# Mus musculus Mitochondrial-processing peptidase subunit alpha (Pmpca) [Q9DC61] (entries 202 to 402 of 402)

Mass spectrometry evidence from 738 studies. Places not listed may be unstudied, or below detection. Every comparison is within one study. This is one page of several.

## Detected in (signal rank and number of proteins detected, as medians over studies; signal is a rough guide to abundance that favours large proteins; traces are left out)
medial prefrontal cortex: rank 1300 of 2400 (1 study)
colon: rank 1600 of 3900 (9 studies, middle half 1400 to 1700)
hippocampal slice culture: rank 1100 of 1700 (1 study)
bone marrow-derived dendritic cells: rank 1400 of 2900 (2 studies, 1100 to 1700)
muscle stem cells: rank 2000 of 5900 (2 studies, 1800 to 2200)
hippocampus: rank 1800 of 4500 (36 studies, middle half 1400 to 2000)
Hepa 1-6 cells: rank 2100 of 6100 (2 studies, 2000 to 2100)
neural retina: rank 2100 of 6200 (2 studies)
cortico-hippocampal neurons: rank 1600 of 3800 (1 study)
ileum: rank 2100 of 6100 (1 study)
T-cell blasts: rank 1700 of 4100 (1 study)
colon crypt stem cells: rank 1100 of 1600 (1 study)
hippocampal CA pyramidal cell layer: rank 1700 of 3800 (1 study)
paw skin: rank 2300 of 6900 (2 studies, 1900 to 2600)
proximal colon: rank 2100 of 5900 (1 study)
stomach: rank 2400 of 7700 (3 studies, 1500 to 2600)
nucleus pulposus: rank 1800 of 4300 (1 study)
nucleus accumbens: rank 2000 of 5400 (1 study)
femur: rank 2200 of 6200 (1 study)
natural killer cells: rank 1900 of 4600 (2 studies, 1700 to 2000)
frontal cortex: rank 2100 of 5400 (2 studies, 2000 to 2200)
cerebellum: rank 2200 of 6000 (7 studies, 1000 to 2800)
embryo: rank 2100 of 5400 (2 studies, 1500 to 2600)
skin: rank 2100 of 5400 (2 studies, 1600 to 2600)
dentate gyrus granule cell layer: rank 1700 of 3700 (1 study)
pluripotent stem cells: rank 2400 of 7000 (1 study)
liver-recruited macrophages: rank 1900 of 4600 (1 study)
full-grown oocytes: rank 1800 of 3800 (2 studies, 1600 to 1900)
cultured microglia: rank 2400 of 7000 (1 study)
distal colon: rank 2200 of 6000 (1 study)
tendon: rank 1700 of 3600 (1 study)
Pfa1 cells: rank 1800 of 4100 (1 study)
naive CD8+ T cells: rank 2000 of 4700 (2 studies, 1600 to 2400)
triceps brachii muscle: rank 1300 of 2000 (1 study)
C2C12 myoblasts: rank 1200 of 1700 (1 study)
calvarial osteoblasts: rank 2000 of 4800 (1 study)
pre-B cells: rank 1600 of 3000 (2 studies, 1400 to 1800)
peritoneal exudate cells: rank 2000 of 4700 (1 study)
late 2-cell embryo: rank 2100 of 5200 (2 studies, 1900 to 2300)
activated T cells: rank 1400 of 2300 (1 study)
bone marrow monocytes: rank 1900 of 4100 (1 study)
retina: rank 2000 of 4800 (7 studies, 1700 to 3800)
oocytes and preimplantation embryos: rank 1500 of 2600 (1 study)
corpus callosum: rank 2100 of 5100 (2 studies, 1600 to 2600)
muscle-tendon junction: rank 1700 of 3400 (1 study)
Pfa1 embryonic fibroblasts: rank 1300 of 1900 (1 study)
liver sinusoidal endothelial cells: rank 2400 of 6500 (1 study)
marginal zone B cells: rank 2100 of 4900 (1 study)
splenic marginal zone B cells: rank 2100 of 4900 (1 study)
cortical thymic epithelial cells: rank 1600 of 2900 (1 study)
Hoxb8-FL cells: rank 1500 of 2600 (1 study)
fetal liver HSPCs: rank 1800 of 3800 (1 study)
pulmonary artery smooth muscle cells: rank 1400 of 2200 (1 study)
kidney (Mus musculus with Mouse kidney parvovirus): rank 1400 of 2100 (1 study)
liver endothelial cells: rank 1900 of 4100 (1 study)
forearm bone: rank 2400 of 6400 (1 study)
pelvis: rank 2400 of 6100 (1 study)
MII oocytes: rank 2200 of 5200 (2 studies, 2200 to 2300)
AML12 cells: rank 2000 of 4100 (3 studies, 1300 to 2200)
late 1-cell embryo: rank 2300 of 5200 (2 studies, 2100 to 2400)
superior mesenteric artery: rank 1500 of 2400 (1 study)
E0771 cells: rank 2400 of 6000 (1 study)
alveolar macrophages: rank 2000 of 4000 (1 study)
blood basophils: rank 1900 of 3700 (1 study)
microglia: rank 2300 of 5200 (9 studies, middle half 2100 to 2400)
inhibitory forebrain neurons: rank 2000 of 3800 (1 study)
skin fibroblasts: rank 2400 of 5400 (1 study)
olfactory bulb: rank 2000 of 3600 (3 studies, 1300 to 2300)
RAW264.7 cells (Mus musculus with Streptococcus suis): rank 1700 of 2800 (1 study)
lung: rank 2500 of 5800 (17 studies, middle half 1700 to 2700)
sciatic nerve: rank 2700 of 6700 (4 studies, 1800 to 3100)
oocytes: rank 2000 of 3600 (5 studies, 830 to 2400)
forepaw: rank 2000 of 3500 (1 study)
mesangial cells: rank 2000 of 3500 (1 study)
aorta: rank 2200 of 4400 (3 studies, 1900 to 2300)
back skin: rank 2000 of 3600 (1 study)
calvaria: rank 2300 of 4600 (1 study)
reticulocytes: rank 1700 of 2500 (1 study)
preMegE bone marrow progenitors: rank 2300 of 4200 (1 study)
preCFU-E bone marrow progenitors: rank 2300 of 4400 (1 study)
glomerular endothelial cells: rank 2200 of 4000 (1 study)
bone marrow neutrophils: rank 2200 of 4000 (3 studies, 2000 to 2400)
brainstem: rank 2500 of 5000 (2 studies, 1900 to 3200)
intestine: rank 2800 of 6000 (4 studies, 940 to 3600)
lung neutrophils: rank 2200 of 3800 (1 study)
spinal cord: rank 2200 of 3400 (4 studies, 1400 to 2600)
γδT17 cells: rank 3100 of 6100 (1 study)
intestinal crypts: rank 2700 of 4100 (1 study)
hippocampal graft (Homo sapiens with Mus musculus): rank 3800 of 7600 (1 study)
cortical GFP-negative cells: rank 3200 of 4700 (1 study)
blood myeloid cells: rank 3800 of 6000 (1 study)
mast cells: rank 4000 of 6600 (1 study)
mammary xenograft tumor (Homo sapiens with Mus musculus): rank 5300 of 8100 (1 study)

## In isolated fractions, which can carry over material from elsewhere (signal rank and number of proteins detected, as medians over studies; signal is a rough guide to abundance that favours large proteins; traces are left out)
mesothelial cells, membranes: rank 230 of 6000 (1 study)
small intestinal epithelial cells, membranes: rank 240 of 6400 (1 study)
brown adipocytes, mitochondria: rank 290 of 3200 (1 study)
heart left ventricle, soluble fraction: rank 340 of 3800 (1 study)
skeletal muscle, mitochondria: rank 200 of 1000 (1 study)
kidney, mitochondria: rank 260 of 1600 (1 study)
bone marrow, membranes: rank 650 of 8500 (1 study)
brown adipose tissue, mitochondria: rank 260 of 1200 (5 studies, 220 to 300)
heart, mitochondria: rank 280 of 1300 (6 studies, 210 to 340)
liver, mitochondria: rank 340 of 1600 (5 studies, 210 to 510)
gastrocnemius muscle, soluble fraction: rank 580 of 4300 (1 study)
hepatic stellate cells, membranes: rank 600 of 3900 (1 study)
brain, mitochondria: rank 480 of 2500 (2 studies)
cerebral cortex, synaptoneurosomes: rank 910 of 8600 (1 study)
embryonic fibroblasts, membranes: rank 620 of 3700 (1 study)
primary myoblasts, cytoplasm: rank 670 of 3800 (1 study)
hippocampus, synaptosomes: rank 750 of 4800 (3 studies, 600 to 1000)
heart, membranes: rank 770 of 4900 (1 study)
liver, nuclear extract: rank 890 of 6500 (1 study)
cerebral cortex, synaptosomes: rank 890 of 6400 (2 studies, 820 to 960)
brain, membranes: rank 820 of 3900 (1 study)
stem cells, chromatin: rank 890 of 4300 (1 study)
kidney, nuclear extract: rank 1200 of 7200 (1 study)
brain, nucleus: rank 830 of 3100 (1 study)
embryonic stem cells, nucleus: rank 980 of 4200 (1 study)
liver, cytoplasm: rank 1300 of 6600 (1 study)
small intestinal epithelial cells, cytosol: rank 1200 of 4900 (1 study)
brain microvessels, microvascular fragments: rank 1600 of 9100 (1 study)
cortical neuron soma, soma: rank 1400 of 5800 (1 study)
brain endothelial cells, extracellular vesicles: rank 1400 of 4900 (1 study)
C2C12 cells, cytoplasm: rank 1700 of 6900 (1 study)
lung, nuclear extract: rank 1900 of 7400 (1 study)
cerebral cortex, cytosol: rank 2100 of 8200 (1 study)
hippocampus, cytosol: rank 2200 of 7800 (1 study)

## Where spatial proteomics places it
mitochondrion: cortical neurons, kidney, liver, tibialis anterior muscle, E14TG2a cells, RAW264.7 cells

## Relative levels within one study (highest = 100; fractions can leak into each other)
liver mitochondria 100, kidney mitochondria 48, heart mitochondria 45, brown adipose tissue mitochondria 42
kidney 100, liver 87, brain 54
kidney 100, lung 41, spleen 20, thymus 16
blastocyst 100, morula 63, 8-cell embryo 54, 4-cell embryo 47, down to late 1-cell embryo 37
BV-2 cells 100, cultured microglia 22, microglia 10
kidney 100, liver 93, brain 54
heart 100, kidney 50, skeletal muscle 43, gonadal adipose tissue 42, down to lung 14
fractions of 4T1 cells: motile vesicles 100, blebbisomes 61, 2800 g pellet 29, large extracellular vesicles 7, down to small extracellular vesicles 1

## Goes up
primary B cells from mouse lymph nodes; activated vs naive: 1.5x (n=3)
B cells purified from lymph nodes of adult C57BL/6 mice; anti-IgM + anti-CD40 (40 h) vs naive: 1.5x (n=3)
blastocysts from C57BL/6J female x PWK/PhJ male mice, cultured in vitro from 8-cell embryos vs full-grown oocytes of C57BL/6J female mice; blastocyst vs full-grown oocyte: 6.3x (n=2)
mouse embryonic fibroblasts and early iPSC colonies during reprogramming with Yamanaka factors; CYLD-deficient vs wild-type, day 3 of reprogramming: 1.7x (n=3)
mouse embryonic fibroblasts and early iPSC colonies during reprogramming with Yamanaka factors; CYLD-deficient vs wild-type, day 4 of reprogramming: 1.6x (n=3)
mouse embryonic fibroblasts and early iPSC colonies during reprogramming with Yamanaka factors; day 3 vs day 0 of reprogramming, CYLD-deficient: 1.6x (n=3)
immortalized mouse embryonic fibroblasts; Clpp knockout vs control, both with non-targeting siRNA: 1.6x (n=3)
gastrocnemius muscle of adult male mice; COX10 knockout vs wild type: 2.4x (n=3)
ultrapure mitochondria isolated from hearts of 17-week-old mice; Ssbp1 knockout vs control: 2x (n=5)
heart tissue of mice; heterozygous Chchd10 mutant knock-in vs wild type: 1.4x (n=4)
heart of young mice; cardiac-specific Cox10 knockout vs wild type: 1.5x (n=5)
Percoll-purified mitochondria from hearts of mice; Tfam knockout vs control: 1.6x (n=2)
Percoll-purified mitochondria from hearts of mice; Lrpprc knockout vs control: 1.5x (n=3)
Percoll-purified mitochondria from hearts of mice; Twnk knockout vs control: 1.7x (n=3)
liver tissue of adult male C57BL/6N mice on a high-fat diet; IMT vs vehicle, both on a high-fat diet: 1.7x (n=3)
ultrapure mitochondria isolated from liver of adult male C57BL/6N mice on a high-fat diet; IMT vs vehicle, both on a high-fat diet: 1.6x (n=3)
liver of female Lal-/- (lysosomal acid lipase-deficient) mice; lanifibranor (30 mg/kg, 21 days) vs vehicle: 1.5x (n=4)
Meis1/Hoxa9-transformed mouse leukemic cells; TUT4/7 inhibitor 2266 vs DMSO vehicle: 1.7x (n=4)
oocyte-like cells (mini-oocytes) induced in culture from mouse embryonic stem cells vs fully grown oocytes collected from ovaries of mice; 4F mini-oocytes (day 21) vs in vivo fully grown oocytes: 2.2x (n=3)
oocyte-like cells (mini-oocytes) induced in culture from mouse embryonic stem cells vs fully grown oocytes collected from ovaries of mice; 8F mini-oocytes (day 21) vs in vivo fully grown oocytes: 2.3x (n=3)
conditioned medium of cultured pancreatic cancer cells derived from KPCP mouse tumors; BB94 vs DMSO: 1.7x (n=3)
primary hepatocytes isolated from liver of adult male C57BL/6NTac mice and 2D-cultured vs liver of adult male C57BL/6NTac mice; 24 h 2D culture of primary hepatocytes vs whole liver: 1.9x (n=8)
YFP-high sorted Purkinje neurons of mice; Mfn2 knockout vs control, at 8 weeks: 2.1x (n=3)
sorted male germ cells from mouse testis; early pachytene vs zygotene spermatocytes: 1.8x (n=3)
subcutaneous white adipose tissue of male C57BL/6J mice; cold (5 °C) vs thermoneutral (30 °C), 3 weeks: 2.1x (n=5)
in vitro polarised CD4+ T cells from spleen and lymph nodes of mice; pathogenic Th2 (TSLP + anti-GITR) vs classical Th2 polarisation, in HDAC1 knockout cells: 1.3x (n=4)
white adipose tissue of mice; 5% protein vs 20% protein diet, both high-carbohydrate, wild type: 1.8x (n=4)

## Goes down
3T3-L1 adipocytes differentiated in culture; Lactobacillus reuteri lysate vs untreated, day 8 of differentiation: 6.4x (n=4)
secreted proteins in concentrated culture supernatant of mouse 9091 pancreatic cancer cells; trametinib plus nintedanib (3 days) vs untreated: 1.8x (n=3)
C2C12 mouse myotubes; sorafenib vs DMSO: 1.5x (n=3)
in vitro activated cytotoxic T lymphocytes from mouse, maintained in IL-2; Usp30 knockout vs wild type, IL-2 maintained: 2.6x (n=4)
in vitro activated cytotoxic T lymphocytes from mouse, maintained in IL-2; Usp30 knockout vs wild type, both restimulated with anti-CD3 for 4.5 h: 2.8x (n=4)
in vitro activated cytotoxic T lymphocytes from mouse, maintained in IL-2; Usp30 knockout vs wild type, both restimulated with anti-CD3 for 4.5 h plus cycloheximide: 3.2x (n=4)
immortalized bone-marrow-derived macrophages from mice; Pam3CSK4 priming then transfected Kdo2-lipid A vs untreated: 1.7x (n=3)
immortalized bone-marrow-derived macrophages from mice; Pam3CSK4 priming then transfected lipid IVa vs untreated: 4.7x (n=3)
kidney of adult mice; unilateral ureteral obstruction vs sham operation: 6.9x (n=5)
livers of adult female mice after 24 h fasting; hepatocyte Tsc1 knockout with RagA GTP vs wild type: 1.3x (n=4)
cultured primary mouse mast cells; IgE and IL-4 vs untreated: 1.5x (n=4)
oocytes isolated from mouse ovaries; postnatal day 5 vs day 2: 1.8x (n=6)
oocytes isolated from mouse ovaries; postnatal day 15 vs day 10: 1.6x (n=6)
right ventricle of mice; Pkp2 conditional knockout vs control: 1.3x (n=5)

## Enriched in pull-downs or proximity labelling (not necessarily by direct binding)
APEX2 proximity-labelling streptavidin pull-downs from mouse C2C12 myoblasts; Twinkle-APEX2 vs empty vector: quantified only in Twinkle-APEX2 (n=3)
APEX2 proximity-labelling streptavidin pull-downs from mouse C2C12 myoblasts; Twinkle-K320E-APEX2 vs empty vector: quantified only in K320E-APEX2 (n=3)
streptavidin pull-downs from mouse N2a cells stably expressing myc-APEX2-CCNF; APEX2-CCNF biotinylation with biotin-phenol vs without biotin-phenol: quantified only in with biotin-phenol (n=3)
streptavidin pull-downs of TurboID-biotinylated proteins from mouse N2a neuroblastoma cells stably expressing TurboID, labelled with 50 µM biotin for 30 min; BIN1 isoform 1-TurboID vs cytosolic TurboID proximity labeling: 2.2x (n=3)
antibody-guided proximity-labeling pull-downs from mouse RAW264.7 macrophage cells; SSBP1 antibody vs PABPC1 antibody: 3.4x (n=3)
streptavidin pull-downs of APEX2-biotinylated proteins from the striatum of adult mice with Anxa1-Cre-targeted dopamine axons; Anxa1-Cre APEX2 pull-down vs Cre-negative control, Lrrk2 G2019S vehicle: quantified only in G2019S vehicle (n=3)

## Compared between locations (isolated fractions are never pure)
extracellular vesicles from mouse 4T1 breast cancer cells; MoVes vs small EVs: 94x higher (n=3)
extracellular vesicles from mouse 4T1 breast cancer cells; MoVes vs large EVs: 13x higher (n=3)
Mus musculus brain; pericentric heterochromatin vs whole nuclei, brain: quantified only in brain nuclei (n=3)
Mus musculus mitochondria; kidney vs liver: 2x lower (n=5)
Mus musculus; kidney vs brain: 1.8x higher (n=2)
Mus musculus mitochondria; liver vs heart: 2x higher (n=5)
Mus musculus; liver vs brain: 1.6x higher (n=2)
Mus musculus; liver vs brain: 1.7x higher (n=2)
Mus musculus; lung vs kidney: 2.6x lower (n=3)
Mus musculus nuclear extract; lung vs liver, ZT7: 1.7x lower (n=3)
Mus musculus nuclear extract; lung vs liver, ZT10: 4.4x lower (n=3)
Mus musculus; outer nuclear layer vs photoreceptor segments, in control mice: 5.3x lower (n=6)
heart tissue of mice; right atrium vs right ventricle: 1.7x lower (n=3)
Mus musculus; epithelial cell-enriched fraction vs whole jejunum tissue: 1.6x higher (n=9)
Mus musculus T-cell blasts; TIS vs parental cell lysate: 3.2x lower (n=3)
Mus musculus T-cell blasts; TIS vs parental cell lysate: 2.6x lower (n=3)
Mus musculus T-cell blasts; exosomes vs parental cell lysate: 1.9x lower (n=3)